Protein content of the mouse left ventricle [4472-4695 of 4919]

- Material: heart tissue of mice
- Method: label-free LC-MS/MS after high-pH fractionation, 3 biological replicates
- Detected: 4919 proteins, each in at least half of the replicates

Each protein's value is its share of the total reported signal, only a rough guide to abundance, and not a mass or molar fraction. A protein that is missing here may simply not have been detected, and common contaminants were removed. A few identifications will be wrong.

- Ckmt1 (Creatine kinase U-type, mitochondrial) [1.5 ppm, detected in 2 of 3]
- Tmod4 (Tropomodulin-4) [1.5 ppm, detected in 2 of 3]
- Cyp2d22 (cytochrome P450, family 2, subfamily d, polypeptide 22) [1.5 ppm]
- Scfd2 (Sec1 family domain-containing protein 2) [1.5 ppm, detected in 2 of 3]
- Herc2 (E3 ubiquitin-protein ligase HERC2) [1.5 ppm, detected in 2 of 3]
- Prkag1 (5'-AMP-activated protein kinase subunit gamma-1) [1.5 ppm, detected in 2 of 3]
- Gstt2 (Glutathione S-transferase theta-2) [1.5 ppm]
- Cog3 (component of oligomeric golgi complex 3) [1.5 ppm]
- Rasal2 (RAS protein activator like 2) [1.5 ppm]
- Efnb1 (Ephrin-B1) [1.5 ppm, detected in 2 of 3]
- Pik3c3 (Phosphatidylinositol 3-kinase catalytic subunit type 3) [1.5 ppm, detected in 2 of 3]
- Deptor (DEP domain-containing mTOR-interacting protein) [1.5 ppm]
- Mtmr2 (Phosphatidylinositol-3,5-bisphosphate 3-phosphatase MTMR2) [1.5 ppm]
- Ifit2 (interferon-induced protein with tetratricopeptide repeats 2) [1.5 ppm, detected in 2 of 3]
- Ltbp3 (Latent-transforming growth factor beta-binding protein 3) [1.5 ppm, detected in 2 of 3]
- BC004004 (Bombesin receptor-activated protein C6orf89 homolog) [1.5 ppm, detected in 2 of 3]
- Larp2 (La ribonucleoprotein domain family, member 1B) [1.4 ppm]
- Akap5 (A kinase (PRKA) anchor protein 5) [1.4 ppm]
- Pih1d1 (PIH1 domain-containing protein 1) [1.4 ppm]
- Cggbp1 (CGG triplet repeat-binding protein 1) [1.4 ppm]
- Ndufa4l2 (NADH dehydrogenase [ubiquinone] 1 alpha subcomplex subunit 4-like 2) [1.4 ppm]
- Pi4kb (Phosphatidylinositol 4-kinase beta) [1.4 ppm]
- Txlng (Gamma-taxilin) [1.4 ppm]
- Sumo3 (Small ubiquitin-related modifier 3) [1.4 ppm, detected in 2 of 3]
- Chkb (Choline/ethanolamine kinase) [1.4 ppm, detected in 2 of 3]
- Ssu72 (RNA polymerase II subunit A C-terminal domain phosphatase SSU72) [1.4 ppm]
- Trip4 (Activating signal cointegrator 1) [1.4 ppm]
- Ushbp1 (Harmonin-binding protein USHBP1) [1.4 ppm]
- Tcf25 (Ribosome quality control complex subunit TCF25) [1.4 ppm]
- Lrrc8a (Volume-regulated anion channel subunit LRRC8A) [1.4 ppm]
- Lamtor4 (Ragulator complex protein LAMTOR4) [1.4 ppm, detected in 2 of 3]
- Irf2bpl (Probable E3 ubiquitin-protein ligase IRF2BPL) [1.4 ppm, detected in 2 of 3]
- Thumpd3 (tRNA (guanine(6)-N(2))-methyltransferase THUMP3) [1.4 ppm]
- Cacnb3 (calcium channel, voltage-dependent, beta 3 subunit) [1.4 ppm]
- Gid8 (Glucose-induced degradation protein 8 homolog) [1.4 ppm, detected in 2 of 3]
- Nop2 (NOP2 nucleolar protein) [1.4 ppm]
- Pgpep1 (Pyroglutamyl-peptidase 1) [1.4 ppm]
- Polr2i (DNA-directed RNA polymerase II subunit RPB9) [1.4 ppm]
- Trp53rka (RIKEN cDNA 2810408M09 gene) [1.4 ppm]
- Abtb2 (Ankyrin repeat and BTB/POZ domain-containing protein 2) [1.4 ppm]
- Amdhd2 (N-acetylglucosamine-6-phosphate deacetylase) [1.4 ppm]
- Ngrn (Neugrin) [1.4 ppm]
- Mepce (7SK snRNA methylphosphate capping enzyme) [1.4 ppm]
- Uvrag (UV radiation resistance-associated protein) [1.4 ppm]
- Pcolce (Procollagen C-endopeptidase enhancer 1) [1.4 ppm]
- Aasdhppt (L-aminoadipate-semialdehyde dehydrogenase-phosphopantetheinyl transferase) [1.4 ppm]
- Actbl2 (Beta-actin-like protein 2) [1.4 ppm, detected in 2 of 3]
- Proc (Vitamin K-dependent protein C) [1.4 ppm, detected in 2 of 3]
- Exosc1 (Exosome complex component CSL4) [1.4 ppm]
- Cuedc1 (CUE domain-containing protein 1) [1.4 ppm]
- Irak1 (interleukin-1 receptor-associated kinase 1) [1.4 ppm]
- Clcn7 (H(+)/Cl(-) exchange transporter 7) [1.4 ppm]
- Angptl2 (Angiopoietin-related protein 2) [1.4 ppm]
- Mgam (maltase-glucoamylase) [1.4 ppm, detected in 2 of 3]
- Fam177a1 (Protein FAM177A1) [1.4 ppm]
- Mtfmt (Methionyl-tRNA formyltransferase, mitochondrial) [1.4 ppm]
- Ccdc85c (coiled-coil domain containing 85C) [1.4 ppm]
- Sh2b1 (SH2B adapter protein 1) [1.4 ppm, detected in 2 of 3]
- Mcc (mutated in colorectal cancers) [1.4 ppm]
- Nhlrc1 (E3 ubiquitin-protein ligase NHLRC1) [1.4 ppm]
- Arhgap26 (Rho GTPase-activating protein 26) [1.4 ppm, detected in 2 of 3]
- Phactr4 (Phosphatase and actin regulator 4) [1.4 ppm, detected in 2 of 3]
- Akr1c19 (aldo-keto reductase family 1, member C19) [1.4 ppm]
- Lrrc8c (Volume-regulated anion channel subunit LRRC8C) [1.4 ppm, detected in 2 of 3]
- Kcnk3 (Potassium channel subfamily K member 3) [1.4 ppm]
- Tead2 (Transcriptional enhancer factor TEF-4) [1.3 ppm]
- Rwdd4 (RWD domain-containing protein 4) [1.3 ppm]
- Tgfbr3 (transforming growth factor, beta receptor III) [1.3 ppm, detected in 2 of 3]
- Zhx2 (Zinc fingers and homeoboxes protein 2) [1.3 ppm]
- Tmed7 (transmembrane emp24 protein transport domain containing 7) [1.3 ppm, detected in 2 of 3]
- Tor1b (Torsin-1B) [1.3 ppm, detected in 2 of 3]
- Prmt7 (Protein arginine N-methyltransferase 7) [1.3 ppm]
- Sp3 (Transcription factor Sp3) [1.3 ppm]
- Bnip3l (BCL2/adenovirus E1B 19 kDa protein-interacting protein 3-like) [1.3 ppm]
- Dnaaf5 (Dynein axonemal assembly factor 5) [1.3 ppm]
- Atf7 (Cyclic AMP-dependent transcription factor ATF-7) [1.3 ppm, detected in 2 of 3]
- Araf (Serine/threonine-protein kinase A-Raf) [1.3 ppm]
- Mblac2 (Acyl-coenzyme A thioesterase MBLAC2) [1.3 ppm]
- Stxbp2 (Syntaxin-binding protein 2) [1.3 ppm]
- Neurl2 (neuralized-like 2 (Drosophila)) [1.3 ppm, detected in 2 of 3]
- Cdk4 (Cyclin-dependent kinase 4) [1.3 ppm, detected in 2 of 3]
- Sh3pxd2a (SH3 and PX domain-containing protein 2A) [1.3 ppm, detected in 2 of 3]
- Ptk2b (PTK2 protein tyrosine kinase 2 beta) [1.3 ppm, detected in 2 of 3]
- Clip4 (CAP-Gly domain-containing linker protein 4) [1.3 ppm]
- Dvl3 (Segment polarity protein dishevelled homolog DVL-3) [1.3 ppm, detected in 2 of 3]
- Amy1 (Alpha-amylase 1) [1.3 ppm, detected in 2 of 3]
- Atp2b3 (ATPase, Ca++ transporting, plasma membrane 3) [1.3 ppm, detected in 2 of 3]
- Tia1 (Cytotoxic granule associated RNA binding protein TIA1) [1.3 ppm]
- Ppcdc (Phosphopantothenoylcysteine decarboxylase) [1.3 ppm]
- Arhgap21 (Rho GTPase activating protein 21) [1.3 ppm]
- Irs1 (insulin receptor substrate 1) [1.3 ppm]
- L1cam (L1 cell adhesion molecule) [1.3 ppm]
- Ddhd2 (Triacylglycerol hydrolase DDHD2) [1.3 ppm, detected in 2 of 3]
- Pnn (pinin) [1.3 ppm]
- Znf830 (Zinc finger protein 830) [1.3 ppm]
- Emc9 (ER membrane protein complex subunit 9) [1.3 ppm, detected in 2 of 3]
- Rgl2 (Ral guanine nucleotide dissociation stimulator-like 2) [1.3 ppm]
- Phyhip (Phytanoyl-CoA hydroxylase-interacting protein) [1.3 ppm, detected in 2 of 3]
- Zc3h4 (zinc finger CCCH-type containing 4) [1.3 ppm]
- Mtmr1 (myotubularin related protein 1) [1.3 ppm]
- Noa1 (Nitric oxide-associated protein 1) [1.3 ppm]
- Poldip3 (Polymerase delta-interacting protein 3) [1.3 ppm]
- Lig3 (ligase III, DNA, ATP-dependent) [1.3 ppm, detected in 2 of 3]
- Kdsr (3-ketodihydrosphingosine reductase) [1.3 ppm, detected in 2 of 3]
- Retsat (All-trans-retinol 13,14-reductase) [1.3 ppm]
- Khdc4 (KH homology domain-containing protein 4) [1.3 ppm, detected in 2 of 3]
- Tmem245 (transmembrane protein 245) [1.3 ppm]
- Selp (P-selectin) [1.3 ppm, detected in 2 of 3]
- Cobl (Protein cordon-bleu) [1.3 ppm]
- Mif4gd (MIF4G domain-containing protein) [1.2 ppm, detected in 2 of 3]
- Atp7a (ATPase, Cu++ transporting, alpha polypeptide) [1.2 ppm, detected in 2 of 3]
- Degs1 (Sphingolipid delta(4)-desaturase DES1) [1.2 ppm]
- Ctnnal1 (Alpha-catulin) [1.2 ppm, detected in 2 of 3]
- Ndc1 (Nucleoporin NDC1) [1.2 ppm, detected in 2 of 3]
- Mkl2 (MKL/myocardin-like 2) [1.2 ppm, detected in 2 of 3]
- Asb10 (Ankyrin repeat and SOCS box protein 10) [1.2 ppm]
- Trmt1l (tRNA methyltransferase 1 like) [1.2 ppm, detected in 2 of 3]
- Agpat1 (1-acylglycerol-3-phosphate O-acyltransferase 1 (lysophosphatidic acid acyltransferase, alpha)) [1.2 ppm]
- Aldoart2 (aldolase 1 A, retrogene 2) [1.2 ppm, detected in 2 of 3]
- Rai14 (Ankycorbin) [1.2 ppm]
- Vti1a (Vesicle transport through interaction with t-SNAREs homolog 1A) [1.2 ppm, detected in 2 of 3]
- Nelfcd (negative elongation factor complex member C/D, Th1l) [1.2 ppm, detected in 2 of 3]
- Rbm4b/Rbm4 (RNA-binding protein 4B) [1.2 ppm]
- Epb41l1 (erythrocyte protein band 4.1-like 1) [1.2 ppm]
- Scarf1 (Scavenger receptor class F member 1) [1.2 ppm]
- Nagpa (N-acetylglucosamine-1-phosphodiester alpha-N-acetylglucosaminidase) [1.2 ppm]
- Nat9 (Alpha/beta-tubulin-N-acetyltransferase 9) [1.2 ppm]
- Zfyve21 (Zinc finger FYVE domain-containing protein 21) [1.2 ppm]
- Unc119b (Protein unc-119 homolog B) [1.2 ppm]
- Phaf1 (Phagosome assembly factor 1) [1.2 ppm]
- Lrch1 (Leucine-rich repeat and calponin homology domain-containing protein 1) [1.2 ppm]
- Kel (Kell blood group glycoprotein homolog) [1.2 ppm, detected in 2 of 3]
- Ppwd1 (Peptidylprolyl isomerase domain and WD repeat-containing protein 1) [1.2 ppm, detected in 2 of 3]
- Nfatc1 (nuclear factor of activated T cells, cytoplasmic, calcineurin dependent 1) [1.2 ppm]
- Npl (N-acetylneuraminate lyase) [1.2 ppm, detected in 2 of 3]
- Kdm1a (Lysine-specific histone demethylase 1A) [1.2 ppm, detected in 2 of 3]
- Stxbp5 (syntaxin binding protein 5 (tomosyn)) [1.2 ppm, detected in 2 of 3]
- Ppp1r13b (Apoptosis-stimulating of p53 protein 1) [1.2 ppm, detected in 2 of 3]
- Nt5m (5'(3')-deoxyribonucleotidase, mitochondrial) [1.2 ppm, detected in 2 of 3]
- Rnf166 (E3 ubiquitin-protein ligase RNF166) [1.2 ppm]
- Rnf20 (E3 ubiquitin-protein ligase BRE1A) [1.2 ppm]
- Kcnj5 (G protein-activated inward rectifier potassium channel 4) [1.2 ppm]
- Morf4l1 (Mortality factor 4-like protein 1) [1.2 ppm]
- Cd99l2 (CD99 antigen-like protein 2) [1.2 ppm]
- Patl1 (Protein PAT1 homolog 1) [1.2 ppm]
- Srpk3 (SRSF protein kinase 3) [1.2 ppm, detected in 2 of 3]
- Ei24 (Etoposide-induced protein 2.4) [1.2 ppm, detected in 2 of 3]
- Ces1b (carboxylesterase 1B) [1.2 ppm, detected in 2 of 3]
- Selenot (Thioredoxin reductase-like selenoprotein T) [1.2 ppm, detected in 2 of 3]
- Ppp1r14a (Protein phosphatase 1 regulatory subunit 14A) [1.2 ppm]
- Gpam (Glycerol-3-phosphate acyltransferase 1, mitochondrial) [1.2 ppm, detected in 2 of 3]
- Mcm6 (DNA replication licensing factor MCM6) [1.2 ppm, detected in 2 of 3]
- Atp23 (XRCC6 binding protein 1) [1.2 ppm, detected in 2 of 3]
- Os9 (Protein OS-9) [1.2 ppm]
- Gpkow (G-patch domain and KOW motifs-containing protein) [1.2 ppm]
- Ranbp9 (RAN binding protein 9) [1.2 ppm]
- Dhrs13 (Dehydrogenase/reductase SDR family member 13) [1.2 ppm]
- Tmem35a (Novel acetylcholine receptor chaperone) [1.2 ppm, detected in 2 of 3]
- Exosc9 (Exosome complex component RRP45) [1.1 ppm]
- Hsd17b7 (3-keto-steroid reductase/17-beta-hydroxysteroid dehydrogenase 7) [1.1 ppm, detected in 2 of 3]
- Osbpl3 (Oxysterol-binding protein-related protein 3) [1.1 ppm, detected in 2 of 3]
- Mvb12a (Multivesicular body subunit 12A) [1.1 ppm, detected in 2 of 3]
- ENSMUSG00000071653 (Uncharacterized protein C11orf98 homolog) [1.1 ppm, detected in 2 of 3]
- Znf428 (Zinc finger protein 428) [1.1 ppm]
- Tbx20 (T-box transcription factor TBX20) [1.1 ppm]
- Rpl22l1 (Ribosomal protein eL22-like 1) [1.1 ppm, detected in 2 of 3]
- Pde4d (phosphodiesterase 4D, cAMP specific) [1.1 ppm]
- Pls1 (Plastin-1) [1.1 ppm, detected in 2 of 3]
- Becn1 (Beclin-1) [1.1 ppm, detected in 2 of 3]
- Bet1l (BET1-like protein) [1.1 ppm, detected in 2 of 3]
- Ppp1r37 (Protein phosphatase 1 regulatory subunit 37) [1.1 ppm, detected in 2 of 3]
- Zmym2 (Zinc finger MYM-type protein 2) [1.1 ppm]
- Sf3b4 (Splicing factor 3B subunit 4) [1.1 ppm]
- Akap10 (A-kinase anchor protein 10, mitochondrial) [1.1 ppm]
- Ceacam1 (carcinoembryonic antigen-related cell adhesion molecule 1) [1.1 ppm, detected in 2 of 3]
- Ogfod3 (2-oxoglutarate and iron-dependent oxygenase domain-containing protein 3) [1.1 ppm]
- Arsb (arylsulfatase B) [1.1 ppm, detected in 2 of 3]
- Pstpip2 (Proline-serine-threonine phosphatase-interacting protein 2) [1.1 ppm, detected in 2 of 3]
- ENSMUSG00000032403 (Uncharacterized protein C15orf61 homolog) [1.1 ppm, detected in 2 of 3]
- Atg12 (Ubiquitin-like protein ATG12) [1.1 ppm]
- Arln (Sarcoplasmic/endoplasmic reticulum calcium ATPase regulator ARLN) [1.1 ppm, detected in 2 of 3]
- Vmp1 (Vacuole membrane protein 1) [1.1 ppm, detected in 2 of 3]
- Snupn (Snurportin-1) [1.1 ppm, detected in 2 of 3]
- Gpaa1 (GPI-anchor transamidase component GPAA1) [1.1 ppm, detected in 2 of 3]
- Rab27b (Ras-related protein Rab-27B) [1.1 ppm]
- Scn7a (Sodium channel protein type 7 subunit alpha) [1.1 ppm]
- Lsm14b (Protein LSM14 homolog B) [1.1 ppm, detected in 2 of 3]
- Znf787 (Zinc finger protein 787) [1.1 ppm]
- Nckipsd (NCK-interacting protein with SH3 domain) [1.1 ppm, detected in 2 of 3]
- Rasa1 (RAS p21 protein activator 1) [1.1 ppm, detected in 2 of 3]
- Ttc4 (Tetratricopeptide repeat protein 4) [1.1 ppm]
- Ntmt1 (N-terminal Xaa-Pro-Lys N-methyltransferase 1) [1.1 ppm, detected in 2 of 3]
- Paox (Peroxisomal N(1)-acetyl-spermine/spermidine oxidase) [1.1 ppm]
- Plcl1 (Inactive phospholipase C-like protein 1) [1.1 ppm, detected in 2 of 3]
- Pigt (GPI-anchor transamidase component PIGT) [1.1 ppm, detected in 2 of 3]
- Mib1 (E3 ubiquitin-protein ligase MIB1) [1.1 ppm]
- Zmat2 (Zinc finger matrin-type protein 2) [1.1 ppm, detected in 2 of 3]
- Nme6 (NME/NM23 nucleoside diphosphate kinase 6) [1.1 ppm, detected in 2 of 3]
- Zer1 (Protein zer-1 homolog) [1.1 ppm]
- Adgrg1 (Adhesion G-protein coupled receptor G1) [1.1 ppm]
- Mttp (Microsomal triglyceride transfer protein large subunit) [1.1 ppm, detected in 2 of 3]
- Slc25a29 (Mitochondrial basic amino acids transporter) [1.1 ppm, detected in 2 of 3]
- Mylk4 (myosin light chain kinase family, member 4) [1.1 ppm, detected in 2 of 3]
- Psd3 (PH and SEC7 domain-containing protein 3) [1.1 ppm]
- Ptpn6 (Tyrosine-protein phosphatase non-receptor type 6) [1.1 ppm, detected in 2 of 3]
- Ss18 (Protein SSXT) [1.1 ppm]
- Rbfa (Putative ribosome-binding factor A, mitochondrial) [1.1 ppm]
- She (SH2 domain-containing adapter protein E) [1.1 ppm]
- Sharpin (Sharpin) [1.1 ppm, detected in 2 of 3]
- Emilin2 (elastin microfibril interfacer 2) [1.1 ppm, detected in 2 of 3]
- Me2 (NAD-dependent malic enzyme, mitochondrial) [1.1 ppm, detected in 2 of 3]
- Casp9 (Caspase-9) [1 ppm]
- Cend1 (Cell cycle exit and neuronal differentiation protein 1) [1 ppm, detected in 2 of 3]
- Gm16286 (predicted gene 16286) [1 ppm, detected in 2 of 3]
- Gp9 (Platelet glycoprotein IX) [1 ppm, detected in 2 of 3]
- Agpat2 (1-acyl-sn-glycerol-3-phosphate acyltransferase beta) [1 ppm, detected in 2 of 3]
- Map6 (Microtubule-associated protein 6) [1 ppm]
- C2 (Complement C2) [1 ppm, detected in 2 of 3]
- Gtpbp4 (GTP binding protein 4) [1 ppm]
- Armc8 (armadillo repeat containing 8) [1 ppm, detected in 2 of 3]
- Brd3 (Bromodomain-containing protein 3) [1 ppm]
- Taf10 (Transcription initiation factor TFIID subunit 10) [1 ppm, detected in 2 of 3]
- Ngp (Neutrophilic granule protein) [1 ppm]
- Plcl2 (Inactive phospholipase C-like protein 2) [1 ppm, detected in 2 of 3]